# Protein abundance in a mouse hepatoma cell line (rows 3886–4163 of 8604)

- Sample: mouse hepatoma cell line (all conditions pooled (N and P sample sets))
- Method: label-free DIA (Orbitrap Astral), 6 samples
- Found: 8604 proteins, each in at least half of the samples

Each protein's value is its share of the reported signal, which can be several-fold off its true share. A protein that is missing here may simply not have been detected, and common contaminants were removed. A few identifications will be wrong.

- Apeh – Acylamino-acid-releasing enzyme: 28 ppm
- Naa38 – N-alpha-acetyltransferase 38, NatC auxiliary subunit: 28 ppm
- Galnt2 – Polypeptide N-acetylgalactosaminyltransferase 2: 28 ppm
- Cops7b – COP9 signalosome complex subunit 7b: 28 ppm
- Rasgrp3 – MKIAA0846 protein: 28 ppm
- Aifm2 – Ferroptosis suppressor protein 1: 28 ppm
- Dnajc17 – DnaJ homolog subfamily C member 17: 28 ppm
- Crbn – Protein cereblon: 28 ppm
- Ciao1 – Probable cytosolic iron-sulfur protein assembly protein CIAO1: 28 ppm
- Brk1 – Protein BRICK1: 28 ppm
- Rbm38 – RNA-binding protein 38: 28 ppm
- Aplp2 – Amyloid beta precursor like protein 2: 28 ppm
- Cyp4f16 – Cytochrome P450 CYP4F16: 28 ppm
- Adh7 – All-trans-retinol dehydrogenase [NAD(+)] ADH7: 28 ppm
- Isg20l2 – Interferon-stimulated 20 kDa exonuclease-like 2: 28 ppm
- Lss – Lanosterol synthase: 28 ppm
- Usp8 – Ubiquitin carboxyl-terminal hydrolase 8: 28 ppm
- Vps41 – Vacuolar protein sorting-associated protein 41 homolog: 28 ppm
- Zc3h13 – Zinc finger CCCH domain-containing protein 13: 28 ppm
- Ints7 – Integrator complex subunit 7: 28 ppm
- Ints10 – Integrator complex subunit 10: 28 ppm
- Vti1a – Vesicle transport through interaction with t-SNAREs homolog 1A: 28 ppm
- Exoc7 – Exocyst complex component 7: 28 ppm
- Glmp – Glycosylated lysosomal membrane protein: 28 ppm
- Washc3 – WASH complex subunit 3: 28 ppm
- Fiz1 – Flt3-interacting zinc finger protein 1: 28 ppm
- Sybu – Syntabulin: 28 ppm
- Rela – Transcription factor p65: 28 ppm
- Zfp444 – Zinc finger protein 444: 28 ppm
- Cetn3 – Centrin-3: 28 ppm
- Calcoco1 – Calcium-binding and coiled-coil domain-containing protein 1: 28 ppm
- QNG1 – Queuosine 5'-phosphate N-glycosylase/hydrolase: 28 ppm
- Pygo2 – Pygopus 2: 28 ppm
- Fdps – Farnesyl pyrophosphate synthase: 28 ppm
- Tbc1d5 – TBC1 domain family member 5: 28 ppm
- Gmeb1 – Glucocorticoid modulatory element-binding protein 1: 28 ppm
- Cds2 – Phosphatidate cytidylyltransferase 2: 28 ppm
- Ptprs – Receptor-type tyrosine-protein phosphatase S: 28 ppm
- Sdcbp2 – Syntenin-2: 28 ppm
- Coro7 – Coronin-7: 28 ppm
- Adam17 – Disintegrin and metalloproteinase domain-containing protein 17: 28 ppm
- Prpsap1 – Phosphoribosyl pyrophosphate synthase-associated protein 1: 28 ppm
- Tjap1 – Tight junction-associated protein 1: 28 ppm
- Taf5 – Transcription initiation factor TFIID subunit 5: 28 ppm
- Gmpr2 – GMP reductase 2: 28 ppm
- Serinc1 – Serine incorporator 1: 28 ppm
- Man1b1 – Endoplasmic reticulum mannosyl-oligosaccharide 1,2-alpha-mannosidase: 28 ppm
- Lcorl – Ligand-dependent nuclear receptor corepressor-like protein: 28 ppm
- Atg3 – Ubiquitin-like-conjugating enzyme ATG3: 28 ppm
- Pcnt – Pericentrin: 28 ppm
- Numbl – Numb-like protein: 28 ppm
- Pced1b – PC-esterase domain-containing protein 1B: 28 ppm
- Ndfip1 – NEDD4 family-interacting protein 1: 28 ppm
- Ube4a – Ubiquitin conjugation factor E4 A: 28 ppm
- Rufy1 – RUN and FYVE domain-containing protein 1: 28 ppm
- Ppan – Suppressor of SWI4 1 homolog: 28 ppm
- Bzw2 – eIF5-mimic protein 1: 28 ppm
- Hs1bp3 – HCLS1-binding protein 3: 28 ppm
- Shmt1 – Serine hydroxymethyltransferase, cytosolic: 28 ppm
- Gtf2h2 – General transcription factor IIH subunit 2: 27 ppm
- Med13l – Mediator of RNA polymerase II transcription subunit 13-like: 27 ppm
- Zmym2 – Zinc finger MYM-type protein 2: 27 ppm
- Zbtb8os – Protein archease: 27 ppm
- Rfk – Riboflavin kinase: 27 ppm
- Kmt2a – Histone-lysine N-methyltransferase 2A: 27 ppm
- Gm2a – Ganglioside GM2 activator: 27 ppm
- Zfp106 – Zinc finger protein 106: 27 ppm
- Wdr70 – WD repeat-containing protein 70: 27 ppm
- Usp4 – Ubiquitin carboxyl-terminal hydrolase 4: 27 ppm
- Phldb1 – Pleckstrin homology-like domain family B member 1: 27 ppm
- Tcf20 – Transcription factor 20: 27 ppm
- Vamp3 – Vesicle-associated membrane protein 3: 27 ppm
- Gtf3c5 – General transcription factor 3C polypeptide 5: 27 ppm
- Sec24d – Sec24 related gene family, member D (S. cerevisiae): 27 ppm
- Dcaf1 – DDB1- and CUL4-associated factor 1: 27 ppm
- Ccnk – Cyclin-K: 27 ppm
- Ndufa8 – NADH dehydrogenase [ubiquinone] 1 alpha subcomplex subunit 8: 27 ppm
- Itpkb – Kinase: 27 ppm
- Ensa – Alpha-endosulfine: 27 ppm
- Haus7 – HAUS augmin-like complex subunit 7: 27 ppm
- Tpp1 – Tripeptidyl-peptidase 1: 27 ppm
- Znf800 – Zinc finger protein 800: 27 ppm
- Usp48 – Ubiquitin carboxyl-terminal hydrolase 48: 27 ppm
- Tax1bp1 – Tax1-binding protein 1 homolog: 27 ppm
- Stim2 – Stromal interaction molecule 2: 27 ppm
- Itpr2 – Inositol 1,4,5-trisphosphate-gated calcium channel ITPR2: 27 ppm
- Ubl7 – Ubiquitin-like protein 7: 27 ppm
- Ankle2 – Ankyrin repeat and LEM domain-containing protein 2: 27 ppm
- Fzd7 – Frizzled-7: 27 ppm
- Myo7a – Unconventional myosin-VIIa: 27 ppm
- Arid4a – AT-rich interactive domain-containing protein 4A: 27 ppm
- Racgap1 – Rac GTPase-activating protein 1: 27 ppm
- Cdk12 – Cyclin-dependent kinase 12: 27 ppm
- Ndufb9 – NADH dehydrogenase [ubiquinone] 1 beta subcomplex subunit 9: 27 ppm
- Prc1 – Protein regulator of cytokinesis 1: 27 ppm
- Plgrkt – Plasminogen receptor (KT): 27 ppm
- Fgd3 – FYVE, RhoGEF and PH domain-containing protein 3: 27 ppm
- Pkp2 – Plakophilin-2: 27 ppm
- Pnpla8 – Calcium-independent phospholipase A2-gamma: 27 ppm
- Exoc2 – Exocyst complex component 2: 27 ppm
- Pfkp – ATP-dependent 6-phosphofructokinase, platelet type: 27 ppm
- Polr1b – DNA-directed RNA polymerase I subunit RPA2: 27 ppm
- Frmd8 – FERM domain-containing protein 8: 27 ppm
- Slc20a2 – Sodium-dependent phosphate transporter 2: 27 ppm
- Cdv3 – Protein CDV3: 27 ppm
- Chid1 – Chitinase domain-containing protein 1: 27 ppm
- P3h1 – Prolyl 3-hydroxylase 1: 27 ppm
- Znf516 – Zinc finger protein 516: 27 ppm
- Poglut3 – Protein O-glucosyltransferase 3: 27 ppm
- Phf12 – PHD finger protein 12: 27 ppm
- Trim56 – E3 ubiquitin-protein ligase TRIM56: 27 ppm
- Usf2 – Upstream stimulatory factor 2: 27 ppm
- Htatsf1 – 17S U2 SnRNP complex component HTATSF1: 27 ppm
- Gtf2h4 – General transcription factor IIH subunit 4: 27 ppm
- Nemf – Ribosome quality control complex subunit NEMF: 27 ppm
- Ccdc50 – Coiled-coil domain-containing protein 50: 27 ppm
- Urb2 – URB2 ribosome biogenesis 2 homolog (S. cerevisiae): 27 ppm
- Pik3cb – Phosphatidylinositol 4,5-bisphosphate 3-kinase catalytic subunit beta isoform: 27 ppm
- Emsy – BRCA2-interacting transcriptional repressor EMSY: 27 ppm
- Exog – Nuclease EXOG, mitochondrial: 27 ppm
- Fcsk – L-fucose kinase: 27 ppm
- Ercc2 – General transcription and DNA repair factor IIH helicase subunit XPD: 27 ppm
- Kansl3 – KAT8 regulatory NSL complex subunit 3: 27 ppm
- Ppt2 – Lysosomal thioesterase PPT2: 27 ppm
- Stard3nl – STARD3 N-terminal-like protein: 27 ppm
- Rheb – GTP-binding protein Rheb: 27 ppm
- Akr7a2 – Aflatoxin B1 aldehyde reductase member 2: 27 ppm
- Usp12 – Ubiquitin carboxyl-terminal hydrolase 12: 27 ppm
- Ahdc1 – Transcription factor Gibbin: 27 ppm
- Strbp – Spermatid perinuclear RNA-binding protein: 27 ppm
- Eogt – EGF domain-specific O-linked N-acetylglucosamine transferase: 27 ppm
- Ccn2 – CCN family member 2: 27 ppm
- Pten – Phosphatidylinositol 3,4,5-trisphosphate 3-phosphatase and dual-specificity protein phosphatase PTEN: 27 ppm
- Fam20b – Glycosaminoglycan xylosylkinase: 27 ppm
- Gsk3b – Glycogen synthase kinase-3 beta: 27 ppm
- Rab6b – Ras-related protein Rab-6B: 27 ppm
- Nkiras2 – NF-kappa-B inhibitor-interacting Ras-like protein 2: 27 ppm
- Hspb8 – Heat shock protein beta-8: 26 ppm
- Gsk3a – Glycogen synthase kinase-3 alpha: 26 ppm
- Exoc5 – Exocyst complex component 5: 26 ppm
- Abcb8 – Mitochondrial potassium channel ATP-binding subunit: 26 ppm
- Sardh – Sarcosine dehydrogenase, mitochondrial: 26 ppm
- Pip5k1a – Phosphatidylinositol 4-phosphate 5-kinase type-1 alpha: 26 ppm
- Nampt – Nicotinamide phosphoribosyltransferase: 26 ppm
- Gpatch4 – G patch domain-containing protein 4: 26 ppm
- Mfsd1 – Lysosomal dipeptide transporter MFSD1: 26 ppm
- Trio – Triple functional domain protein: 26 ppm
- Ufsp2 – Ufm1-specific protease 2: 26 ppm
- Eif2ak2 – Interferon-induced, double-stranded RNA-activated protein kinase: 26 ppm
- Eif2ak3 – Eukaryotic translation initiation factor 2-alpha kinase 3: 26 ppm
- Naga – Alpha-N-acetylgalactosaminidase: 26 ppm
- Toe1 – Target of EGR1 protein 1: 26 ppm
- Unc45a – Protein unc-45 homolog A: 26 ppm
- Znf48 – Zinc finger protein 48: 26 ppm
- Rnpc3 – RNA-binding region-containing protein 3: 26 ppm
- Sh3pxd2b – SH3 and PX domain-containing protein 2B: 26 ppm
- Cpeb4 – Cytoplasmic polyadenylation element-binding protein 4: 26 ppm
- Aspa – Aspartoacylase: 26 ppm
- Stk38l – Serine/threonine-protein kinase 38-like: 26 ppm
- Ly6a – Lymphocyte antigen 6A-2/6E-1: 26 ppm
- Fmr1 – Fragile X messenger ribonucleoprotein 1: 26 ppm
- Hdac3 – Histone deacetylase 3: 26 ppm
- Kat8 – Histone acetyltransferase KAT8: 26 ppm
- Hdac2 – Histone deacetylase 2: 26 ppm
- Guk1 – Guanylate kinase: 26 ppm
- Arsa – Arylsulfatase A: 26 ppm
- Tdrd3 – Tudor domain-containing protein 3: 26 ppm
- Xpc – DNA repair protein complementing XP-C cells homolog: 26 ppm
- Arhgef18 – Rho guanine nucleotide exchange factor 18: 26 ppm
- Smap2 – Stromal membrane-associated protein 2: 26 ppm
- Enoph1 – Enolase-phosphatase E1: 26 ppm
- Pcmtd1 – Protein-L-isoaspartate O-methyltransferase domain-containing protein 1: 26 ppm
- Pyhin1 – Pyrin and HIN domain-containing protein 1: 26 ppm
- Brpf1 – Peregrin: 26 ppm
- Sel1l3 – Protein sel-1 homolog 3: 26 ppm
- Galns – N-acetylgalactosamine-6-sulfatase: 26 ppm
- Smpd1 – Sphingomyelin phosphodiesterase: 26 ppm
- Hmbox1 – Homeobox-containing protein 1: 26 ppm
- Mrpl15 – Large ribosomal subunit protein uL15m: 26 ppm
- Tbcc – Tubulin-specific chaperone C: 26 ppm
- Itfg1 – T-cell immunomodulatory protein: 26 ppm
- Cenps – Centromere protein S: 26 ppm
- Slc35f2 – Solute carrier family 35 member F2: 26 ppm
- Wdr6 – tRNA (34-2'-O)-methyltransferase regulator WDR6: 26 ppm
- Tasor – Protein TASOR: 26 ppm
- Actg1 – Gamma actin-like protein: 26 ppm
- Atf7 – Cyclic AMP-dependent transcription factor ATF-7: 26 ppm
- Tbce – Tubulin-specific chaperone E: 26 ppm
- B4gat1 – Beta-1,4-glucuronyltransferase 1: 26 ppm
- Fbxl18 – F-box and leucine-rich repeat protein 18: 26 ppm
- Manba – Beta-mannosidase: 26 ppm
- Uhrf1 – E3 ubiquitin-protein ligase UHRF1: 26 ppm
- Heatr3 – HEAT repeat-containing protein 3: 26 ppm
- LRWD1 – Leucine-rich repeat and WD repeat-containing protein 1: 26 ppm
- Inpp5a – Inositol polyphosphate-5-phosphatase A: 26 ppm
- Gtf2ird1 – General transcription factor II-I repeat domain-containing protein 1: 26 ppm
- Sgms2 – Phosphatidylcholine:ceramide cholinephosphotransferase 2: 26 ppm
- Eda2r – Tumor necrosis factor receptor superfamily member 27: 26 ppm
- H3c1/H3c2 – Histone H3.1: 26 ppm
- Tssc4 – U5 small nuclear ribonucleoprotein TSSC4: 26 ppm
- Xpo7 – Exportin-7: 26 ppm
- Pycr1 – Pyrroline-5-carboxylate reductase 1, mitochondrial: 26 ppm
- Dhx36 – ATP-dependent DNA/RNA helicase DHX36: 26 ppm
- Q3TQI7 – Splicing factor C9orf78 homolog: 26 ppm
- Afg2a – ATPase family gene 2 protein homolog A: 26 ppm
- Ep300 – Histone acetyltransferase p300: 26 ppm
- Snx7 – Sorting nexin-7: 26 ppm
- Slc12a9 – Solute carrier family 12 member 9: 26 ppm
- Slc35e1 – Solute carrier family 35 member E1: 26 ppm
- Camsap2 – Calmodulin-regulated spectrin-associated protein 2: 26 ppm
- Serpinb8 – Serpin B8: 26 ppm
- Mmgt1 – ER membrane protein complex subunit 5: 26 ppm, seen in 5 of 6
- Gatd1 – Glutamine amidotransferase-like class 1 domain-containing protein 1: 26 ppm
- Clcn3 – H(+)/Cl(-) exchange transporter 3: 26 ppm
- Gramd4 – GRAM domain-containing protein 4: 26 ppm
- Terf2 – Telomeric repeat-binding factor 2: 25 ppm
- Plpp2 – Phospholipid phosphatase 2: 25 ppm
- Pus1 – Pseudouridylate synthase 1 homolog: 25 ppm
- Mindy3 – Ubiquitin carboxyl-terminal hydrolase MINDY-3: 25 ppm
- Inpp1 – Inositol polyphosphate 1-phosphatase: 25 ppm
- Med23 – Mediator of RNA polymerase II transcription subunit 23: 25 ppm
- Coro2a – Coronin-2A: 25 ppm
- Pmaip1 – Phorbol-12-myristate-13-acetate-induced protein 1: 25 ppm
- Gatc – Glutamyl-tRNA(Gln) amidotransferase subunit C, mitochondrial: 25 ppm, seen in 5 of 6
- Tab1 – TGF-beta-activated kinase 1 and MAP3K7-binding protein 1: 25 ppm
- Tomm40l – Mitochondrial import receptor subunit TOM40B: 25 ppm
- Ergic2 – Endoplasmic reticulum-Golgi intermediate compartment protein 2: 25 ppm
- Chd3 – DNA helicase: 25 ppm
- Chmp2b – Charged multivesicular body protein 2b: 25 ppm
- Mlh1 – DNA mismatch repair protein Mlh1: 25 ppm
- Ankrd28 – Serine/threonine-protein phosphatase 6 regulatory ankyrin repeat subunit A: 25 ppm
- Polr3k – DNA-directed RNA polymerase III subunit RPC10: 25 ppm
- Mrps12 – Small ribosomal subunit protein uS12m: 25 ppm
- Ndufa6 – NADH dehydrogenase [ubiquinone] 1 alpha subcomplex subunit 6: 25 ppm
- Coasy – Bifunctional coenzyme A synthase: 25 ppm
- Alpl – Alkaline phosphatase, tissue-nonspecific isozyme: 25 ppm
- Fnbp1l – Formin-binding protein 1-like: 25 ppm
- Tnfrsf10b – Tumor necrosis factor receptor superfamily member 10B: 25 ppm
- Ddrgk1 – DDRGK domain-containing protein 1: 25 ppm
- Rrp36 – Ribosomal RNA processing protein 36 homolog: 25 ppm
- Znf462 – Zinc finger protein 462: 25 ppm
- Ppm1k – Protein phosphatase Mn(2+)-dependent 1K: 25 ppm
- Ston1 – Stonin-1: 25 ppm
- Gale – UDP-glucose 4-epimerase: 25 ppm
- Hikeshi – Protein Hikeshi: 25 ppm
- Polr1a – DNA-directed RNA polymerase I subunit RPA1: 25 ppm
- Pik3r2 – Phosphatidylinositol 3-kinase regulatory subunit beta: 25 ppm
- Tmem245 – Transmembrane protein 245: 25 ppm
- Tcp11l2 – T-complex protein 11-like protein 2: 25 ppm
- Srek1 – Splicing regulatory glutamine/lysine-rich protein 1: 25 ppm
- Ypel5 – Protein yippee-like 5: 25 ppm
- 5730455P16Rik – Protein Njmu-R1: 25 ppm
- Vps51 – Vacuolar protein sorting-associated protein 51 homolog: 25 ppm
- St3gal4 – CMP-N-acetylneuraminate-beta-galactosamide-alpha-2,3-sialyltransferase 4: 25 ppm
- Psmg2 – Proteasome assembly chaperone 2: 25 ppm
- Echdc1 – Ethylmalonyl-CoA decarboxylase: 25 ppm
- Inava – Innate immunity activator protein: 25 ppm
- Nfxl1 – Nuclear transcription factor, X-box binding-like 1: 25 ppm
- Ajuba – LIM domain-containing protein ajuba: 25 ppm
- Cryzl1 – Quinone oxidoreductase-like protein 1: 25 ppm
- Smarcad1 – SWI/SNF-related matrix-associated actin-dependent regulator of chromatin subfamily A containing DEAD/H box 1: 25 ppm
- Snx21 – Sorting nexin-21: 25 ppm
- Vps13c – Intermembrane lipid transfer protein VPS13C: 25 ppm
- Abcc2 – ATP-binding cassette sub-family C member 2: 25 ppm
- Slc35a3 – UDP-N-acetylglucosamine transporter: 25 ppm
- Nmd3 – 60S ribosomal export protein NMD3: 25 ppm
- Urm1 – Ubiquitin-related modifier 1: 25 ppm
- Slc30a9 – Proton-coupled zinc antiporter SLC30A9, mitochondrial: 25 ppm
- Pola1 – DNA polymerase alpha catalytic subunit: 25 ppm
- Ccdc43 – Coiled-coil domain-containing protein 43: 25 ppm
- Tfb1m – Dimethyladenosine transferase 1, mitochondrial: 25 ppm
- Smad5 – Mothers against decapentaplegic homolog 5: 25 ppm
- Polr3c – DNA-directed RNA polymerase III subunit RPC3: 25 ppm
- Strip1 – Striatin-interacting protein 1: 25 ppm
- Ppp2r5a – Serine/threonine-protein phosphatase 2A 56 kDa regulatory subunit alpha isoform: 25 ppm
- Slain2 – SLAIN motif-containing protein 2: 25 ppm
- Gtf2b – Transcription initiation factor IIB: 25 ppm
- Luzp4 – Leucine zipper protein 4: 25 ppm